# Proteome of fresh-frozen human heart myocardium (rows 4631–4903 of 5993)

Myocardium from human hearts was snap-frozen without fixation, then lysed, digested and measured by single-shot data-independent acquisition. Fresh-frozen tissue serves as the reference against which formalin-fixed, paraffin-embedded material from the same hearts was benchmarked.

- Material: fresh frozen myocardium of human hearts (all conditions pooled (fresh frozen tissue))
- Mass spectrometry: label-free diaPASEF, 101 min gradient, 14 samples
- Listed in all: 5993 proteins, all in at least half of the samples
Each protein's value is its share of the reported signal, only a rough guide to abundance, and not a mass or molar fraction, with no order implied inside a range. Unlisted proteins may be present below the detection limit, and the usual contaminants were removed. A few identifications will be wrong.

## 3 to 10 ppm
- ADA2
- ADAMTS4
- ADCY9
- AKAP7
- AKAP8L
- AKAP9
- ALOX5
- ANAPC7
- ANKRD13A
- APBB1
- APOL3
- ARL5A
- ATM
- B4GALT1
- BACC1
- BAZ1B
- BCAT1
- BOLA1
- BSDC1
- BTN2A1
- C2CD5
- C2orf69
- CACNA2D2
- CASKIN2
- CCDC92
- CCPG1
- CDC42EP1
- CDK9
- CDKAL1
- CLN5
- CNOT7
- CNOT9
- COG2
- COL5A2
- COPZ2
- CORO2B
- COX14
- CPSF7
- CRPPA
- CRTAC1
- CSTF3
- CXorf38
- CYP1B1
- CYP27A1
- CYP2J2
- DAB2IP
- DDX28
- DDX39A
- DDX60
- DENND2B
- DENND6A
- DLGAP4
- DNAJC16
- DOCK4
- DOHH
- DPYS
- DYM
- ELMO1
- ENPP1
- EPB41L5
- EPX
- FAHD2B
- FAM120B
- FAM169A
- FAP
- FBXO2
- FCGBP
- FCGR3B
- FCHO2
- FDFT1
- FILIP1L
- FKBP14
- FMO4
- FNBP1
- FNDC3A
- FOXK1
- FRYL
- GFPT2
- GGCX
- GJA5
- GNAZ
- GOLGA5
- GPLD1
- GTPBP4
- GTPBP8
- HABP4
- HBZ
- HCLS1
- HGFAC
- HLA-DQB1
- HLA-E
- HOMER2
- HOOK2
- HPF1
- HSBP1
- HTT
- ICA1
- IGFBP3
- IGLV1-40
- IPO4
- IRF2BPL
- ITFG1
- ITGA2B
- ITLN1
- ITPR3
- ITPRIP
- JAK1
- JPT2
- KCTD9
- KDM1A
- KLC2
- LPGAT1
- LRIG1
- LRRC14
- LTN1
- MAD1L1
- MADD
- MAEA
- MAN2A1
- MAP2K6
- MAP4K3
- MAPKAP1
- MARK3
- MCF2L
- MCM3
- MEAK7
- MICU1
- MICU2
- MIGA2
- MLF1
- MMRN1
- MON2
- MOSPD2
- MPG
- MPZ
- MROH1
- MRTO4
- MSTO1
- MTA1
- MTMR1
- MTMR2
- MTREX
- MTRF1
- MTUS1
- MYBBP1A
- MYCBP
- MYCBP2
- MYH3
- NCF4
- NHEJ1
- NME7
- NMT2
- NTN1
- NUDT15
- NUDT8
- NUP188
- NXN
- OCIAD2
- OLFM4
- OSBPL2
- OTUD7B
- PAAF1
- PARD3
- PARG
- PARP12
- PATJ
- PATL1
- PEX3
- PGS1
- PKIA
- PLA2G2A
- PLD1
- PLXNA2
- PLXND1
- POGLUT1
- POLR1C
- POLR2G
- POLR2L
- POLRMT
- PPP4R3A
- PRXL2B
- PSPH
- PTPN9
- QRICH1
- R3HCC1
- RABEP2
- RALGAPA1
- RASAL2
- RBBP9
- RBM10
- RBM25
- RDH10
- RHBDD1
- RHOQ
- RIOK3
- RMC1
- RNASE2
- RNF31
- RNF40
- RPAP3
- RPP30
- RPS6KA5
- RRM1
- RRP12
- SAFB2
- SCAF4
- SDC4
- SDF4
- SETD9
- SF3B4
- SGSH
- SGTB
- SH3PXD2B
- SHBG
- SIGLEC1
- SLC25A35
- SLC25A44
- SLC25A51
- SLC27A3
- SLC35F6
- SLC38A2
- SMAP2
- SMARCD3
- SMNDC1
- SMPD1
- SNX7
- SPATS2L
- SRRM2
- SSU72
- STAU2
- STRN4
- STS
- SUGCT
- SUPT6H
- SYNE3
- SYNJ1
- TBXAS1
- TCF25
- TFEB
- TH
- THBS2
- THOC1
- THOC2
- TIMM29
- TM9SF1
- TMEM164
- TMEM35B
- TMEM41B
- TMEM63A
- TOR1AIP2
- TRABD
- TRADD
- TRAF2
- TRIP11
- TRUB1
- TSC2
- UBE2A
- UBE3B
- UBR7
- UPF2
- UXT
- VPS37B
- VPS50
- WBP11
- WDR41
- XRN1
- YAP1
- YIPF6
- YLPM1
- YPEL5
- YTHDF2
- ZNF512
- ZSCAN18